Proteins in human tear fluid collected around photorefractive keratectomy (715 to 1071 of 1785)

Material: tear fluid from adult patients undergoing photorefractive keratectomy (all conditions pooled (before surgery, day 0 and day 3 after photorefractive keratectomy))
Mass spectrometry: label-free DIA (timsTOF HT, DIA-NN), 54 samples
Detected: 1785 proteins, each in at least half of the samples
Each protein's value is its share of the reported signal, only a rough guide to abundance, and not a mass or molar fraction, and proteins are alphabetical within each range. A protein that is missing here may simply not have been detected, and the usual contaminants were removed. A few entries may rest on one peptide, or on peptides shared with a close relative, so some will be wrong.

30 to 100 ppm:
ACP1 (Low molecular weight phosphotyrosine protein phosphatase) [P24666]; APCS (Serum amyloid P-component) [P02743]; APOF (Apolipoprotein F) [Q13790]; ARSA (Arylsulfatase A) [P15289]; ATP6V1A (V-type proton ATPase catalytic subunit A) [P38606]; ATP6V1E1 (V-type proton ATPase subunit E 1) [P36543]; CCT4 (T-complex protein 1 subunit delta) [P50991]; CCT5 (T-complex protein 1 subunit epsilon) [P48643]; CLEC3B (Tetranectin) [P05452]; CLIC6 (Chloride intracellular channel protein 6) [Q96NY7]; CRYM (Ketimine reductase mu-crystallin) [Q14894]; CRYZ (Quinone oxidoreductase) [Q08257]; EEF1D (Elongation factor 1-delta) [P29692]; FAM3C (Protein FAM3C) [Q92520]; FTH1 (Ferritin heavy chain) [P02794]; GALE (UDP-glucose 4-epimerase) [Q14376]; GALNT2 (Polypeptide N-acetylgalactosaminyltransferase 2) [Q10471]; GBA1 (Lysosomal acid glucosylceramidase) [P04062]; GNPDA1 (Glucosamine-6-phosphate deaminase 1) [P46926]; GRHPR (Glyoxylate reductase/hydroxypyruvate reductase) [Q9UBQ7]; HOPX (Homeodomain-only protein) [Q9BPY8]; HS3ST3A1/HS3ST3B1 (Heparan sulfate glucosamine 3-O-sulfotransferase 3A1) [Q9Y663]; IGHV3-53 (Immunoglobulin heavy variable 3-53) [P01767]; IGLV3-16 (Immunoglobulin lambda variable 3-16) [A0A075B6K0]; IL18 (Interleukin-18) [Q14116]; KPNB1 (Importin subunit beta-1) [Q14974]; LGALS7 (Galectin-7) [P47929].
MAN2B1 (Lysosomal alpha-mannosidase) [O00754]; MDK (Midkine) [P21741]; MYL1 (Myosin light chain 1/3, skeletal muscle isoform) [P05976]; NARS1 (Asparagine--tRNA ligase, cytoplasmic) [O43776]; NUDT5 (ADP-sugar pyrophosphatase) [Q9UKK9]; PDCD10 (Programmed cell death protein 10) [Q9BUL8]; PDCD4 (Programmed cell death protein 4) [Q53EL6]; PGM2 (Phosphopentomutase) [Q96G03]; PRCP (Lysosomal Pro-X carboxypeptidase) [P42785]; PRSS23 (Serine protease 23) [O95084]; PTPRF (Receptor-type tyrosine-protein phosphatase F) [P10586]; PYCARD (Apoptosis-associated speck-like protein containing a CARD) [Q9ULZ3]; RAB7A (Ras-related protein Rab-7a) [P51149]; RACK1 (Small ribosomal subunit protein RACK1) [P63244]; RPLP0 (Large ribosomal subunit protein uL10) [P05388]; RPS18 (Small ribosomal subunit protein uS13) [P62269]; RPS25 (Small ribosomal subunit protein eS25) [P62851]; SERPINA6 (Corticosteroid-binding globulin) [P08185]; SERPINF2 (Alpha-2-antiplasmin) [P08697]; SMPD1 (Sphingomyelin phosphodiesterase) [P17405]; SOD3 (Extracellular superoxide dismutase [Cu-Zn]) [P08294]; SPINT1 (Kunitz-type protease inhibitor 1) [O43278]; SRPRA (Signal recognition particle receptor subunit alpha) [P08240]; TCN2 (Transcobalamin-2) [P20062]; TCP1 (T-complex protein 1 subunit alpha) [P17987]; TP53I3 (Quinone oxidoreductase PIG3) [Q53FA7]; TSTD1 (Thiosulfate:glutathione sulfurtransferase) [Q8NFU3].
TXNDC5 (Thioredoxin domain-containing protein 5) [Q8NBS9]; UBE2L3 (Ubiquitin-conjugating enzyme E2 L3) [P68036]; VAT1 (Synaptic vesicle membrane protein VAT-1 homolog) [Q99536]; XPNPEP1 (Xaa-Pro aminopeptidase 1) [Q9NQW7].

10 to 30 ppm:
ACE (Angiotensin-converting enzyme) [P12821]; ACO1 (Cytoplasmic aconitate hydratase) [P21399]; ACP2 (Lysosomal acid phosphatase) [P11117]; ACP5 (Tartrate-resistant acid phosphatase type 5) [P13686]; ACTR1A (Alpha-centractin) [P61163]; ADAM15 (Disintegrin and metalloproteinase domain-containing protein 15) [Q13444]; ADAM9 (Disintegrin and metalloproteinase domain-containing protein 9) [Q13443]; ADIRF (Adipogenesis regulatory factor) [Q15847]; ADK (Adenosine kinase) [P55263]; AFM (Afamin) [P43652]; AGRN (Agrin) [O00468]; AHCYL1 (S-adenosylhomocysteine hydrolase-like protein 1) [O43865]; ALDH16A1 (Aldehyde dehydrogenase family 16 member A1) [Q8IZ83]; ALDH1L1 (Cytosolic 10-formyltetrahydrofolate dehydrogenase) [O75891]; ALDH7A1 (Alpha-aminoadipic semialdehyde dehydrogenase) [P49419]; ANP32A (Acidic leucine-rich nuclear phosphoprotein 32 family member A) [P39687]; ANXA8 (Annexin A8) [P13928]; AP1B1 (AP-1 complex subunit beta-1) [Q10567]; APOA2 (Apolipoprotein A-II) [P02652]; APOC3 (Apolipoprotein C-III) [P02656]; ARF6 (ADP-ribosylation factor 6) [P62330]; ARG1 (Arginase-1) [P05089]; ARPC1A (Actin-related protein 2/3 complex subunit 1A) [Q92747]; ARPC5L (Actin-related protein 2/3 complex subunit 5-like protein) [Q9BPX5].
ATP1A1 (Sodium/potassium-transporting ATPase subunit alpha-1) [P05023]; ATP6V1G1 (V-type proton ATPase subunit G 1) [O75348]; AZU1 (Azurocidin) [P20160]; BAG1 (BAG family molecular chaperone regulator 1) [Q99933]; BLVRA (Biliverdin reductase A) [P53004]; BOLA2 (BolA-like protein 2) [Q9H3K6]; BPNT1 (3'(2'),5'-bisphosphate nucleotidase 1) [O95861]; BROX (BRO1 domain-containing protein BROX) [Q5VW32]; C11orf54 (Ester hydrolase C11orf54) [Q9H0W9]; C1QTNF1 (Complement C1q tumor necrosis factor-related protein 1) [Q9BXJ1]; C1R (Complement C1r subcomponent) [P00736]; C2 (Complement C2) [P06681]; C4A (Complement C4-A) [P0C0L4]; C4BPA (C4b-binding protein alpha chain) [P04003]; C7 (Complement component C7) [P10643]; C8G (Complement component C8 gamma chain) [P07360]; CA13 (Carbonic anhydrase 13) [Q8N1Q1]; CA2 (Carbonic anhydrase 2) [P00918]; CADM4 (Cell adhesion molecule 4) [Q8NFZ8]; CASP3 (Caspase-3) [P42574]; CASP7 (Caspase-7) [P55210]; CCDC6 (Coiled-coil domain-containing protein 6) [Q16204]; CCT3 (T-complex protein 1 subunit gamma) [P49368]; CCT6B (T-complex protein 1 subunit zeta-2) [Q92526].
CCT7 (T-complex protein 1 subunit eta) [Q99832]; CDC37 (Hsp90 co-chaperone Cdc37) [Q16543]; CEACAM1 (Cell adhesion molecule CEACAM1) [P13688]; CEACAM6 (Cell adhesion molecule CEACAM6) [P40199]; CFD (Complement factor D) [P00746]; CFI (Complement factor I) [P05156]; CHI3L1 (Chitinase-3-like protein 1) [P36222]; CHST14 (Carbohydrate sulfotransferase 14) [Q8NCH0]; CLDN3/CLDN4/CLDN9/… (Claudin-3) [O15551]; COL18A1 (Collagen alpha-1(XVIII) chain) [P39060]; COPA (Coatomer subunit alpha) [P53621]; COPS3 (COP9 signalosome complex subunit 3) [Q9UNS2]; CRISPLD1 (Cysteine-rich secretory protein LCCL domain-containing 1) [Q9H336]; CRNN (Cornulin) [Q9UBG3]; CRTAC1 (Cartilage acidic protein 1) [Q9NQ79]; CSRP1 (Cysteine and glycine-rich protein 1) [P21291]; CTPS1 (CTP synthase 1) [P17812]; CTSA (Lysosomal protective protein) [P10619]; CTSG (Cathepsin G) [P08311]; CYRIB (CYFIP-related Rac1 interactor B) [Q9NUQ9]; DARS1 (Aspartate--tRNA ligase, cytoplasmic) [P14868]; DBNL (Drebrin-like protein) [Q9UJU6]; DCXR (L-xylulose reductase) [Q7Z4W1]; DNPEP (Aspartyl aminopeptidase) [Q9ULA0].
DYNC1H1 (Cytoplasmic dynein 1 heavy chain 1) [Q14204]; DYNLL1 (Dynein light chain 1, cytoplasmic) [P63167]; ECHDC1 (Ethylmalonyl-CoA decarboxylase) [Q9NTX5]; EDA (Ectodysplasin-A) [Q92838]; EFEMP1 (EGF-containing fibulin-like extracellular matrix protein 1) [Q12805]; EGF (Pro-epidermal growth factor) [P01133]; EGFL6 (Epidermal growth factor-like protein 6) [Q8IUX8]; EHD3 (EH domain-containing protein 3) [Q9NZN3]; EHD4 (EH domain-containing protein 4) [Q9H223]; EIF2S1 (Eukaryotic translation initiation factor 2 subunit 1) [P05198]; EIF4H (Eukaryotic translation initiation factor 4H) [Q15056]; ENOPH1 (Enolase-phosphatase E1) [Q9UHY7]; ENSA (Alpha-endosulfine) [O43768]; EPS8L2 (Epidermal growth factor receptor kinase substrate 8-like protein 2) [Q9H6S3]; ERP44 (Endoplasmic reticulum resident protein 44) [Q9BS26]; ESD (S-formylglutathione hydrolase) [P10768]; ETF1 (Eukaryotic peptide chain release factor subunit 1) [P62495]; F3 (Tissue factor) [P13726]; FBLN5 (Fibulin-5) [Q9UBX5]; FDPS (Farnesyl pyrophosphate synthase) [P14324]; FLNB (Filamin-B) [O75369]; FN1 (Fibronectin) [P02751]; FUT6 (4-galactosyl-N-acetylglucosaminide 3-alpha-L-fucosyltransferase FUT6) [P51993]; GAA (Lysosomal alpha-glucosidase) [P10253].
GALNT1 (Polypeptide N-acetylgalactosaminyltransferase 1) [Q10472]; GBP1 (Guanylate-binding protein 1) [P32455]; GCHFR (GTP cyclohydrolase 1 feedback regulatory protein) [P30047]; GDI1 (Rab GDP dissociation inhibitor alpha) [P31150]; GGT6 (Glutathione hydrolase 6) [Q6P531]; GIPC1 (PDZ domain-containing protein GIPC1) [O14908]; GLTP (Glycolipid transfer protein) [Q9NZD2]; GMPR2 (GMP reductase 2) [Q9P2T1]; GNA11 (Guanine nucleotide-binding protein subunit alpha-11) [P29992]; GNAI2 (Guanine nucleotide-binding protein G(i) subunit alpha-2) [P04899]; GNB1 (Guanine nucleotide-binding protein G(I)/G(S)/G(T) subunit beta-1) [P62873]; GNS (N-acetylglucosamine-6-sulfatase) [P15586]; GOT1 (Aspartate aminotransferase, cytoplasmic) [P17174]; GPC4 (Glypican-4) [O75487]; GPD1L (Glycerol-3-phosphate dehydrogenase 1-like protein) [Q8N335]; GPRC5C (G-protein coupled receptor family C group 5 member C) [Q9NQ84]; GPX4 (Phospholipid hydroperoxide glutathione peroxidase GPX4) [P36969]; GSDMB (Gasdermin-B) [Q8TAX9]; GSTA1 (Glutathione S-transferase A1) [P08263]; GSTK1 (Glutathione S-transferase kappa 1) [Q9Y2Q3]; GSTZ1 (Maleylacetoacetate isomerase) [O43708]; GYG1 (Glycogenin-1) [P46976]; H1-4 (Histone H1.4) [P10412]; HAS1 (Hyaluronan synthase 1) [Q92839].
HLA-A (HLA class I histocompatibility antigen, A alpha chain) [P04439]; HNRNPC (Heterogeneous nuclear ribonucleoproteins C1/C2) [P07910]; HNRNPD (Heterogeneous nuclear ribonucleoprotein D0) [Q14103]; HNRNPK (Heterogeneous nuclear ribonucleoprotein K) [P61978]; IGF2R (Cation-independent mannose-6-phosphate receptor) [P11717]; IGFBP6 (Insulin-like growth factor-binding protein 6) [P24592]; IGKV1D-13/IGKV1-13 (Immunoglobulin kappa variable 1D-13) [A0A0B4J2D9]; IGLV3-1 (Immunoglobulin lambda variable 3-1) [P01715]; ITGBL1 (Integrin beta-like protein 1) [O95965]; KIAA0319L (Dyslexia-associated protein KIAA0319-like protein) [Q8IZA0]; KIF5B (Kinesin-1 heavy chain) [P33176]; KRT18 (Keratin, type I cytoskeletal 18) [P05783]; KRT7 (Keratin, type II cytoskeletal 7) [P08729]; KYNU (Kynureninase) [Q16719]; LAMC1 (Laminin subunit gamma-1) [P11047]; LAMP1 (Lysosome-associated membrane glycoprotein 1) [P11279]; LANCL1 (Glutathione S-transferase LANCL1) [O43813]; LCP1 (Plastin-2) [P13796]; LGALS9 (Galectin-9) [O00182]; LGALSL (Galectin-related protein) [Q3ZCW2]; LHPP (Phospholysine phosphohistidine inorganic pyrophosphate phosphatase) [Q9H008]; LMNA (Prelamin-A/C) [P02545]; LSP1 (Lymphocyte-specific protein 1) [P33241]; MAN2B2 (Epididymis-specific alpha-mannosidase) [Q9Y2E5].
MANSC1 (MANSC domain-containing protein 1) [Q9H8J5]; MAPK1 (Mitogen-activated protein kinase 1) [P28482]; MAPK3 (Mitogen-activated protein kinase 3) [P27361]; MAT2A (S-adenosylmethionine synthase isoform type-2) [P31153]; MAT2B (Methionine adenosyltransferase 2 subunit beta) [Q9NZL9]; MDH2 (Malate dehydrogenase, mitochondrial) [P40926]; MIA (Melanoma-derived growth regulatory protein) [Q16674]; MIA3 (Transport and Golgi organization protein 1 homolog) [Q5JRA6]; MOGS (Mannosyl-oligosaccharide glucosidase) [Q13724]; MPO (Myeloperoxidase) [P05164]; MSN (Moesin) [P26038]; MTAP (S-methyl-5'-thioadenosine phosphorylase) [Q13126]; MTHFD1 (C-1-tetrahydrofolate synthase, cytoplasmic) [P11586]; MVP (Major vault protein) [Q14764]; NACA (Nascent polypeptide-associated complex subunit alpha, muscle-specific form) [E9PAV3]; NAGA (Alpha-N-acetylgalactosaminidase) [P17050]; NAP1L1 (Nucleosome assembly protein 1-like 1) [P55209]; NAP1L4 (Nucleosome assembly protein 1-like 4) [Q99733]; NAPA (Alpha-soluble NSF attachment protein) [P54920]; NAXE (NAD(P)H-hydrate epimerase) [Q8NCW5]; NDRG1 (Protein NDRG1) [Q92597]; NIF3L1 (NIF3-like protein 1) [Q9GZT8]; NIT2 (Omega-amidase NIT2) [Q9NQR4]; NKD1 (Protein naked cuticle homolog 1) [Q969G9].
NPNT (Nephronectin) [Q6UXI9]; NSFL1C (NSFL1 cofactor p47) [Q9UNZ2]; NT5E (5'-nucleotidase) [P21589]; OLA1 (Obg-like ATPase 1) [Q9NTK5]; PA2G4 (Proliferation-associated protein 2G4) [Q9UQ80]; PAFAH1B3 (Platelet-activating factor acetylhydrolase IB subunit alpha1) [Q15102]; PAICS (Bifunctional phosphoribosylaminoimidazole carboxylase/phosphoribosylaminoimidazole succinocarboxamide synthetase) [P22234]; PCOLCE (Procollagen C-endopeptidase enhancer 1) [Q15113]; PDCD6 (Programmed cell death protein 6) [O75340]; PDLIM5 (PDZ and LIM domain protein 5) [Q96HC4]; PEPD (Xaa-Pro dipeptidase) [P12955]; PFDN1 (Prefoldin subunit 1) [O60925]; PFDN2 (Prefoldin subunit 2) [Q9UHV9]; PFKP (ATP-dependent 6-phosphofructokinase, platelet type) [Q01813]; PHGDH (D-3-phosphoglycerate dehydrogenase) [O43175]; PHPT1 (14 kDa phosphohistidine phosphatase) [Q9NRX4]; PLBD2 (Putative phospholipase B-like 2) [Q8NHP8]; PLOD3 (Multifunctional procollagen lysine hydroxylase and glycosyltransferase LH3) [O60568]; PLS1 (Plastin-1) [Q14651]; PMM2 (Phosphomannomutase 2) [O15305]; PNP (Purine nucleoside phosphorylase) [P00491]; PON3 (Serum paraoxonase/lactonase 3) [Q15166]; PPCS (Phosphopantothenate--cysteine ligase) [Q9HAB8]; PPL (Periplakin) [O60437].
PPP2CA/PPP2CB (Serine/threonine-protein phosphatase 2A catalytic subunit alpha isoform) [P67775]; PPP2R2A (Serine/threonine-protein phosphatase 2A 55 kDa regulatory subunit B alpha isoform) [P63151]; PRTN3 (Myeloblastin) [P24158]; PSMB10 (Proteasome subunit beta type-10) [P40306]; PSMB6 (Proteasome subunit beta type-6) [P28072]; PSMC3 (26S proteasome regulatory subunit 6A) [P17980]; PSMC6 (26S proteasome regulatory subunit 10B) [P62333]; PSMD11 (26S proteasome non-ATPase regulatory subunit 11) [O00231]; PSMD2 (26S proteasome non-ATPase regulatory subunit 2) [Q13200]; PSMD4 (26S proteasome non-ATPase regulatory subunit 4) [P55036]; PSMD7 (26S proteasome non-ATPase regulatory subunit 7) [P51665]; PSMF1 (Proteasome inhibitor PI31 subunit) [Q92530]; PTGES3 (Prostaglandin E synthase 3) [Q15185]; PTRHD1 (Putative peptidyl-tRNA hydrolase PTRHD1) [Q6GMV3]; RAB25 (Ras-related protein Rab-25) [P57735]; RAB2A (Ras-related protein Rab-2A) [P61019]; RALA (Ras-related protein Ral-A) [P11233]; RANBP1 (Ran-specific GTPase-activating protein) [P43487]; RDX (Radixin) [P35241]; RPL10A (Large ribosomal subunit protein uL1) [P62906]; RPL11 (Large ribosomal subunit protein uL5) [P62913]; RPL12 (Large ribosomal subunit protein uL11) [P30050]; RPL13 (Large ribosomal subunit protein eL13) [P26373]; RPL13A (Large ribosomal subunit protein uL13) [P40429].
RPL14 (Large ribosomal subunit protein eL14) [P50914]; RPL22 (Large ribosomal subunit protein eL22) [P35268]; RPL23A (Large ribosomal subunit protein uL23) [P62750]; RPL31 (Large ribosomal subunit protein eL31) [P62899]; RPL4 (Large ribosomal subunit protein uL4) [P36578]; RPL6 (Large ribosomal subunit protein eL6) [Q02878]; RPL7 (Large ribosomal subunit protein uL30) [P18124]; RPL7A (Large ribosomal subunit protein eL8) [P62424]; RPS10 (Small ribosomal subunit protein eS10) [P46783]; RPS13 (Small ribosomal subunit protein uS15) [P62277]; RPS14 (Small ribosomal subunit protein uS11) [P62263]; RPS15A (Small ribosomal subunit protein uS8) [P62244]; RPS2 (Small ribosomal subunit protein uS5) [P15880]; RPS3 (Small ribosomal subunit protein uS3) [P23396]; RPS6 (Small ribosomal subunit protein eS6) [P62753]; RPS6KA3 (Ribosomal protein S6 kinase alpha-3) [P51812]; RPS7 (Small ribosomal subunit protein eS7) [P62081]; RPS8 (Small ribosomal subunit protein eS8) [P62241]; RPS9 (Small ribosomal subunit protein uS4) [P46781]; RRBP1 (Ribosome-binding protein 1) [Q9P2E9]; S100A10 (Protein S100-A10) [P60903]; S100A2 (Protein S100-A2) [P29034]; SAR1A (Small COPII coat GTPase SAR1A) [Q9NR31]; SARG (Specifically androgen-regulated gene protein) [Q9BW04].
SARS1 (Serine--tRNA ligase, cytoplasmic) [P49591]; SCEL (Sciellin) [O95171]; SCGB1D2 (Secretoglobin family 1D member 2) [O95969]; SCPEP1 (Retinoid-inducible serine carboxypeptidase) [Q9HB40]; SCRG1 (Scrapie-responsive protein 1) [O75711]; SCRN2 (Secernin-2) [Q96FV2]; SDC1 (Syndecan-1) [P18827]; SELENOF (Selenoprotein F) [O60613]; SEMA3G (Semaphorin-3G) [Q9NS98]; SEPTIN2 (Septin-2) [Q15019]; SGSH (N-sulphoglucosamine sulphohydrolase) [P51688]; SH3GLB2 (Endophilin-B2) [Q9NR46]; SKP1 (S-phase kinase-associated protein 1) [P63208]; SLC22A24 (Steroid transmembrane transporter SLC22A24) [Q8N4F4]; SLK (STE20-like serine/threonine-protein kinase) [Q9H2G2]; SNX2 (Sorting nexin-2) [O60749]; SOD2 (Superoxide dismutase [Mn], mitochondrial) [P04179]; SORT1 (Sortilin) [Q99523]; SOSTDC1 (Sclerostin domain-containing protein 1) [Q6X4U4]; SSH3 (Protein phosphatase Slingshot homolog 3) [Q8TE77]; STK24 (Serine/threonine-protein kinase 24) [Q9Y6E0]; STK39 (STE20/SPS1-related proline-alanine-rich protein kinase) [Q9UEW8]; STOM (Stomatin) [P27105]; TACSTD2 (Tumor-associated calcium signal transducer 2) [P09758].
TARS1 (Threonine--tRNA ligase 1, cytoplasmic) [P26639]; TBCA (Tubulin-specific chaperone A) [O75347]; TES (Testin) [Q9UGI8]; TJP2 (Tight junction protein 2) [Q9UDY2]; TKFC (Triokinase/FMN cyclase) [Q3LXA3]; TMBIM1 (Protein lifeguard 3) [Q969X1]; TMED4 (Transmembrane emp24 domain-containing protein 4) [Q7Z7H5]; TMEM132A (Transmembrane protein 132A) [Q24JP5]; TMOD3 (Tropomodulin-3) [Q9NYL9]; TOR1A (Torsin-1A) [O14656]; TOR2A (Torsin-2A) [Q5JU69]; TPD52L2 (Tumor protein D54) [O43399]; TPPP3 (Tubulin polymerization-promoting protein family member 3) [Q9BW30]; TRIM16 (Tripartite motif-containing protein 16) [O95361]; TSG101 (Tumor susceptibility gene 101 protein) [Q99816]; TSKU (Tsukushi) [Q8WUA8]; TSN (Translin) [Q15631]; TTLL12 (Tubulin--tyrosine ligase-like protein 12) [Q14166]; TWF1 (Twinfilin-1) [Q12792]; TXNL1 (Thioredoxin-like protein 1) [O43396]; TXNRD1 (Thioredoxin reductase 1, cytoplasmic) [Q16881]; UBA7 (Ubiquitin-like modifier-activating enzyme 7) [P41226]; UCHL3 (Ubiquitin carboxyl-terminal hydrolase isozyme L3) [P15374]; UFM1 (Ubiquitin-fold modifier 1) [P61960].
USP14 (Ubiquitin carboxyl-terminal hydrolase 14) [P54578]; USP5 (Ubiquitin carboxyl-terminal hydrolase 5) [P45974]; VMO1 (Vitelline membrane outer layer protein 1 homolog) [Q7Z5L0]; VPS25 (Vacuolar protein-sorting-associated protein 25) [Q9BRG1]; VPS28 (Vacuolar protein sorting-associated protein 28 homolog) [Q9UK41]; VPS35 (Vacuolar protein sorting-associated protein 35) [Q96QK1]; VSIG10L (V-set and immunoglobulin domain-containing protein 10-like) [Q86VR7]; VTA1 (Vacuolar protein sorting-associated protein VTA1 homolog) [Q9NP79]; VWA5A (von Willebrand factor A domain-containing protein 5A) [O00534]; YIPF3 (Protein YIPF3) [Q9GZM5]; YWHAH (14-3-3 protein eta) [Q04917].